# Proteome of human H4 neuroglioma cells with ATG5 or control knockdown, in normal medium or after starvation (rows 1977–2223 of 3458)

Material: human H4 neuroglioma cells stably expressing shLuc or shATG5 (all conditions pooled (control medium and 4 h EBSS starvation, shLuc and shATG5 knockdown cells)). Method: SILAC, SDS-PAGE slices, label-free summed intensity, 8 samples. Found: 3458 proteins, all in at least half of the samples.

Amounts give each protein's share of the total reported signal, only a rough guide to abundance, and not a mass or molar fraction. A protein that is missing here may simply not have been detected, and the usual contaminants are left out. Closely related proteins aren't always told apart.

TXNDC9 (Thioredoxin domain-containing protein 9): 19 ppm; IDI1 (Isopentenyl-diphosphate Delta-isomerase 1): 19 ppm; DUSP23 (Dual specificity protein phosphatase 23): 19 ppm; OLR1 (Oxidized low-density lipoprotein receptor 1): 19 ppm; SRRM1 (Serine/arginine repetitive matrix protein 1): 19 ppm; AK6 (Adenylate kinase isoenzyme 6): 19 ppm; DIDO1 (Death-inducer obliterator 1): 19 ppm; DCUN1D5 (DCN1-like protein 5): 19 ppm; SRXN1 (Sulfiredoxin-1): 19 ppm; LARS2 (Leucine--tRNA ligase, mitochondrial): 19 ppm; RBM17 (Splicing factor 45): 19 ppm; TM9SF4 (Transmembrane 9 superfamily member 4): 19 ppm.
MRPL37 (Large ribosomal subunit protein mL37): 19 ppm; MPZL1 (Myelin protein zero-like protein 1): 19 ppm; MYH14 (Myosin-14): 19 ppm; PRIM1 (DNA primase small subunit): 19 ppm; SH3GLB2 (Endophilin-B2): 19 ppm; NUP50 (Nuclear pore complex protein Nup50): 19 ppm; U2SURP (U2 snRNP-associated SURP motif-containing protein): 19 ppm; PPP3CA (Protein phosphatase 3 catalytic subunit alpha): 19 ppm; TMX2 (Thioredoxin-related transmembrane protein 2): 19 ppm; BET1 (BET1 homolog): 19 ppm; SEC24B (Protein transport protein Sec24B): 19 ppm; SF3B6 (Splicing factor 3B subunit 6): 19 ppm.
ALDH3A1 (Aldehyde dehydrogenase, dimeric NADP-preferring): 19 ppm; TTN (Titin): 19 ppm, seen in 6 of 8; AP1S1 (AP-1 complex subunit sigma-1A): 19 ppm; ZNRD2 (Protein ZNRD2): 19 ppm; MRPS9 (Small ribosomal subunit protein uS9m): 19 ppm; MRPL46 (Large ribosomal subunit protein mL46): 19 ppm; JUNB (Transcription factor JunB): 19 ppm; HDGFL2 (Hepatoma-derived growth factor-related protein 2): 19 ppm; GTPBP1 (GTP-binding protein 1): 18 ppm; TMED4 (Transmembrane emp24 domain-containing protein 4): 18 ppm; MRPS17 (Small ribosomal subunit protein uS17m): 18 ppm; RDH13 (Retinol dehydrogenase 13): 18 ppm.
MBOAT7 (Membrane-bound acylglycerophosphatidylinositol O-acyltransferase MBOAT7): 18 ppm; TRAF2 (TNF receptor-associated factor 2): 18 ppm; PTER (N-acetyltaurine hydrolase): 18 ppm; ABCB7 (Iron-sulfur clusters transporter ABCB7, mitochondrial): 18 ppm; MAGED2 (Melanoma-associated antigen D2): 18 ppm; GEMIN4 (Gem-associated protein 4): 18 ppm; MRPL13 (Large ribosomal subunit protein uL13m): 18 ppm; OGA (Protein O-GlcNAcase): 18 ppm; SCO2 (Protein SCO2 homolog, mitochondrial): 18 ppm; PQBP1 (Polyglutamine-binding protein 1): 18 ppm; AGK (Acylglycerol kinase, mitochondrial): 18 ppm; NTPCR (Cancer-related nucleoside-triphosphatase): 18 ppm.
CTBP2 (C-terminal-binding protein 2): 18 ppm; CUL3 (Cullin-3): 18 ppm; TIMM10 (Mitochondrial import inner membrane translocase subunit Tim10): 18 ppm; CSNK1A1 (Casein kinase I isoform alpha): 18 ppm; SDC1 (Syndecan-1): 18 ppm; MPDU1 (Mannose-P-dolichol utilization defect 1 protein): 18 ppm; MOB1A/MOB1B (MOB kinase activator 1A): 18 ppm; PPP1R14B (Protein phosphatase 1 regulatory subunit 14B): 18 ppm; GALNT2 (Polypeptide N-acetylgalactosaminyltransferase 2): 18 ppm; CHCHD2/CHCHD2P9 (Coiled-coil-helix-coiled-coil-helix domain-containing protein 2): 18 ppm; MRPL11 (Large ribosomal subunit protein uL11m): 18 ppm; SDF2L1 (Stromal cell-derived factor 2-like protein 1): 18 ppm.
PMM2 (Phosphomannomutase 2): 18 ppm; SRSF5 (Serine/arginine-rich splicing factor 5): 18 ppm; NIPSNAP2 (Protein NipSnap homolog 2): 18 ppm; ELP2 (Elongator complex protein 2): 18 ppm; BRI3BP (BRI3-binding protein): 18 ppm; GSTM1/GSTM4 (Glutathione S-transferase Mu 1): 17 ppm; AARS2 (Alanine--tRNA ligase, mitochondrial): 17 ppm; CTBP1 (C-terminal-binding protein 1): 17 ppm; AIFM2 (Ferroptosis suppressor protein 1): 17 ppm; PTCD3 (Small ribosomal subunit protein mS39): 17 ppm; TBL1XR1 (F-box-like/WD repeat-containing protein TBL1XR1): 17 ppm; CHRAC1 (Chromatin accessibility complex protein 1): 17 ppm.
PRRC2A (Protein PRRC2A): 17 ppm; PPT1 (Palmitoyl-protein thioesterase 1): 17 ppm; ARPC1A (Actin-related protein 2/3 complex subunit 1A): 17 ppm; SAR1B (Small COPII coat GTPase SAR1B): 17 ppm; ATXN2 (Ataxin-2): 17 ppm; TMEM245 (Transmembrane protein 245): 17 ppm; IFT27 (Intraflagellar transport protein 27 homolog): 17 ppm; PGM2L1 (Glucose 1,6-bisphosphate synthase): 17 ppm; NUDT9 (ADP-ribose pyrophosphatase, mitochondrial): 17 ppm; NEK9 (Serine/threonine-protein kinase Nek9): 17 ppm; L2HGDH (L-2-hydroxyglutarate dehydrogenase, mitochondrial): 17 ppm; UTP25 (U3 small nucleolar RNA-associated protein 25 homolog): 17 ppm.
LACTB2 (Endoribonuclease LACTB2): 17 ppm; PAPOLA/PAPOLB (Poly(A) polymerase alpha): 17 ppm; GLG1 (Golgi apparatus protein 1): 17 ppm; MRPL23 (Large ribosomal subunit protein uL23m): 17 ppm; NDUFA6 (NADH dehydrogenase [ubiquinone] 1 alpha subcomplex subunit 6): 17 ppm; RBM26 (RNA-binding protein 26): 17 ppm; MRPS5 (Small ribosomal subunit protein uS5m): 17 ppm; DDX27 (Probable ATP-dependent RNA helicase DDX27): 17 ppm; NDUFS7 (NADH dehydrogenase [ubiquinone] iron-sulfur protein 7, mitochondrial): 17 ppm; DPY30 (Protein dpy-30 homolog): 17 ppm; ANAPC10 (Anaphase-promoting complex subunit 10): 17 ppm; TARS2 (Threonine--tRNA ligase, mitochondrial): 17 ppm.
PRPSAP1 (Phosphoribosyl pyrophosphate synthase-associated protein 1): 17 ppm; RNF114 (E3 ubiquitin-protein ligase RNF114): 17 ppm; TM9SF3 (Transmembrane 9 superfamily member 3): 17 ppm; NUDT1 (Oxidized purine nucleoside triphosphate hydrolase): 17 ppm; SRSF10 (Serine/arginine-rich splicing factor 10): 17 ppm; FYN/YES1 (Tyrosine-protein kinase Fyn): 17 ppm; TMEM70 (Transmembrane protein 70, mitochondrial): 17 ppm; CAT (Catalase): 17 ppm; IGBP1 (Immunoglobulin-binding protein 1): 16 ppm; NAPA (Alpha-soluble NSF attachment protein): 16 ppm; CRTAP (Cartilage-associated protein): 16 ppm; MRPS28 (Small ribosomal subunit protein bS1m): 16 ppm.
UFL1 (E3 UFM1-protein ligase 1): 16 ppm; DARS2 (Aspartate--tRNA ligase, mitochondrial): 16 ppm; WDR82 (WD repeat-containing protein 82): 16 ppm; CHP1 (Calcineurin B homologous protein 1): 16 ppm; BRD2 (Bromodomain-containing protein 2): 16 ppm; TSG101 (Tumor susceptibility gene 101 protein): 16 ppm; HEATR1 (HEAT repeat-containing protein 1): 16 ppm; DIMT1 (Dimethyladenosine transferase): 16 ppm; NARS2 (Asparaginyl-tRNA synthetase): 16 ppm; STXBP3 (Syntaxin-binding protein 3): 16 ppm; TMX3 (Protein disulfide-isomerase TMX3): 16 ppm; TAF15 (TATA-binding protein-associated factor 2N): 16 ppm.
UBE2S (Ubiquitin-conjugating enzyme E2 S): 16 ppm; ILK (Scaffold protein ILK): 16 ppm; NXN (Nucleoredoxin): 16 ppm; PGM3 (Phosphoacetylglucosamine mutase): 16 ppm; SRSF9 (Serine/arginine-rich splicing factor 9): 16 ppm; KIF11 (Kinesin-like protein KIF11): 16 ppm; PDXDC1 (Pyridoxal-dependent decarboxylase domain-containing protein 1): 16 ppm; PEF1 (Peflin): 16 ppm; ACYP1 (Acylphosphatase-1): 16 ppm; GALM (Galactose mutarotase): 16 ppm; CCNB1 (G2/mitotic-specific cyclin-B1): 16 ppm; SUCLG2 (Succinate--CoA ligase [GDP-forming] subunit beta, mitochondrial): 16 ppm.
NDUFV2 (NADH dehydrogenase [ubiquinone] flavoprotein 2, mitochondrial): 16 ppm; TMED2 (Transmembrane emp24 domain-containing protein 2): 16 ppm; GMPPB (Mannose-1-phosphate guanylyltransferase catalytic subunit beta): 16 ppm; PTGFRN (Prostaglandin F2 receptor negative regulator): 16 ppm; WDR44 (WD repeat-containing protein 44): 16 ppm; TMEM41B (Transmembrane protein 41B): 16 ppm; EXOSC9 (Exosome complex component RRP45): 16 ppm; FLOT2 (Flotillin-2): 16 ppm; JAK1 (Tyrosine-protein kinase JAK1): 16 ppm; PSMG4 (Proteasome assembly chaperone 4): 15 ppm; SEPTIN8 (Septin-8): 15 ppm; GYG1 (Glycogenin-1): 15 ppm.
MRPL44 (Large ribosomal subunit protein mL44): 15 ppm; TMTC3 (Protein O-mannosyl-transferase TMTC3): 15 ppm; SEC24D (Protein transport protein Sec24D): 15 ppm; ATOX1 (Copper transport protein ATOX1): 15 ppm; FAH (Fumarylacetoacetase): 15 ppm; LPP (Lipoma-preferred partner): 15 ppm; MRPL1 (Large ribosomal subunit protein uL1m): 15 ppm; METAP1 (Methionine aminopeptidase 1): 15 ppm; ARHGEF1 (Rho guanine nucleotide exchange factor 1): 15 ppm; CPT2 (Carnitine O-palmitoyltransferase 2, mitochondrial): 15 ppm; CPSF3 (Cleavage and polyadenylation specificity factor subunit 3): 15 ppm; ZW10 (Centromere/kinetochore protein zw10 homolog): 15 ppm.
MRPL10 (Large ribosomal subunit protein uL10m): 15 ppm; SAAL1 (Protein SAAL1): 15 ppm; SLC35B2 (Adenosine 3'-phospho 5'-phosphosulfate transporter 1): 15 ppm; BAIAP2L1 (BAR/IMD domain-containing adapter protein 2-like 1): 15 ppm; ENO3 (Beta-enolase): 15 ppm, seen in 7 of 8; LAMB1 (Laminin subunit beta-1): 15 ppm; MRPS2 (Small ribosomal subunit protein uS2m): 15 ppm; PPP2R1B (Serine/threonine-protein phosphatase 2A 65 kDa regulatory subunit A beta isoform): 15 ppm; DAG1 (Dystroglycan 1): 15 ppm; LAMTOR5 (Ragulator complex protein LAMTOR5): 15 ppm; MRPL53 (Large ribosomal subunit protein mL53): 15 ppm; ATP13A1 (Endoplasmic reticulum transmembrane helix translocase): 15 ppm.
EIF1B (Eukaryotic translation initiation factor 1b): 15 ppm; GOPC (Golgi-associated PDZ and coiled-coil motif-containing protein): 15 ppm; PIP4K2C (Phosphatidylinositol 5-phosphate 4-kinase type-2 gamma): 15 ppm; NCBP2 (Nuclear cap-binding protein subunit 2): 15 ppm; ISYNA1 (Inositol-3-phosphate synthase 1): 15 ppm; THEM6 (Protein THEM6): 15 ppm; SNAPIN (SNARE-associated protein Snapin): 15 ppm; PRRC1 (Protein PRRC1): 15 ppm, seen in 7 of 8; SGTB (Small glutamine-rich tetratricopeptide repeat-containing protein beta): 15 ppm, seen in 7 of 8; PRMT3 (Protein arginine N-methyltransferase 3): 15 ppm; SELENOI (Ethanolaminephosphotransferase 1): 14 ppm; DNMT1 (DNA (cytosine-5)-methyltransferase 1): 14 ppm.
P3H1 (Prolyl 3-hydroxylase 1): 14 ppm; SF3B5 (Splicing factor 3B subunit 5): 14 ppm; SAMHD1 (Deoxynucleoside triphosphate triphosphohydrolase SAMHD1): 14 ppm; TBCC (Tubulin-specific chaperone C): 14 ppm; MTCL1 (Microtubule cross-linking factor 1): 14 ppm; SNX27 (Sorting nexin-27): 14 ppm; TIPRL (TIP41-like protein): 14 ppm; EXOC4 (Exocyst complex component 4): 14 ppm; YTHDF3/YTHDF1 (YTH domain-containing family protein 3): 14 ppm; KNTC1 (Kinetochore-associated protein 1): 14 ppm; CTNNBL1 (Beta-catenin-like protein 1): 14 ppm; TOR1AIP2 (Torsin-1A-interacting protein 2): 14 ppm, seen in 7 of 8.
SLMAP (Sarcolemmal membrane-associated protein): 14 ppm, seen in 4 of 8; TPP1 (Tripeptidyl-peptidase 1): 14 ppm; CTPS2 (CTP synthase 2): 14 ppm; RAVER1 (Ribonucleoprotein PTB-binding 1): 14 ppm; MCMBP (Mini-chromosome maintenance complex-binding protein): 14 ppm; HNRNPUL2 (Heterogeneous nuclear ribonucleoprotein U-like protein 2): 14 ppm; NOC2L (Nucleolar complex protein 2 homolog): 14 ppm; UBAP2 (Ubiquitin-associated protein 2): 14 ppm; OGFR (Opioid growth factor receptor): 14 ppm; PEX14 (Peroxisomal membrane protein PEX14): 14 ppm; CHAC2 (Glutathione-specific gamma-glutamylcyclotransferase 2): 14 ppm; DOCK7 (Dedicator of cytokinesis protein 7): 14 ppm.
CLPTM1 (Putative lipid scramblase CLPTM1): 14 ppm; POP1 (Ribonucleases P/MRP protein subunit POP1): 14 ppm; MIA2 (Melanoma inhibitory activity protein 2): 14 ppm; USP39 (Ubiquitin carboxyl-terminal hydrolase 39): 14 ppm; GPKOW (G-patch domain and KOW motifs-containing protein): 14 ppm; USP15 (Ubiquitin carboxyl-terminal hydrolase 15): 14 ppm; PPP1R12A (Protein phosphatase 1 regulatory subunit 12A): 14 ppm; TRA2A (Transformer-2 protein homolog alpha): 14 ppm; DR1 (Protein Dr1): 14 ppm; VPS25 (Vacuolar protein-sorting-associated protein 25): 14 ppm, seen in 6 of 8; TIAL1 (Nucleolysin TIAR): 14 ppm; ATP6V1H (V-type proton ATPase subunit H): 14 ppm.
COPS7B (COP9 signalosome complex subunit 7b): 14 ppm; LHPP (Phospholysine phosphohistidine inorganic pyrophosphate phosphatase): 14 ppm; TRIM16 (Tripartite motif-containing protein 16): 14 ppm; SLC4A1AP (Kanadaptin): 14 ppm; TACO1 (Translational activator of cytochrome c oxidase 1): 14 ppm; PPIP5K1 (Inositol hexakisphosphate and diphosphoinositol-pentakisphosphate kinase 1): 14 ppm, seen in 5 of 8; ITPR3 (Inositol 1,4,5-trisphosphate-gated calcium channel ITPR3): 14 ppm; NRBP1 (Nuclear receptor-binding protein): 14 ppm; SCYL1 (N-terminal kinase-like protein): 14 ppm; PRKAA1 (5'-AMP-activated protein kinase catalytic subunit alpha-1): 14 ppm; RALA (Ras-related protein Ral-A): 14 ppm; RBM10 (RNA-binding protein 10): 14 ppm.
ILVBL (2-hydroxyacyl-CoA lyase 2): 13 ppm; NAT10 (RNA cytidine acetyltransferase): 13 ppm; SNAP23 (Synaptosomal-associated protein 23): 13 ppm; SNAP29 (Synaptosomal-associated protein 29): 13 ppm; TGOLN2 (Trans-Golgi network integral membrane protein 2): 13 ppm; LAMTOR3 (Ragulator complex protein LAMTOR3): 13 ppm; MRPL27 (Large ribosomal subunit protein bL27m): 13 ppm; MYO1B (Unconventional myosin-Ib): 13 ppm; PRKRA (Interferon-inducible double-stranded RNA-dependent protein kinase activator A): 13 ppm; MRPS25 (Small ribosomal subunit protein mS25): 13 ppm, seen in 7 of 8; PPP2R5D (Serine/threonine-protein phosphatase 2A 56 kDa regulatory subunit delta isoform): 13 ppm; EHD4 (EH domain-containing protein 4): 13 ppm.
AAMP (Angio-associated migratory cell protein): 13 ppm; MFSD10 (Major facilitator superfamily domain-containing protein 10): 13 ppm; MICOS10 (MICOS complex subunit MIC10): 13 ppm; SEC62 (Translocation protein SEC62): 13 ppm; LZIC (Protein LZIC): 13 ppm; ALDH2 (Aldehyde dehydrogenase, mitochondrial): 13 ppm; YIF1B (Protein YIF1B): 13 ppm.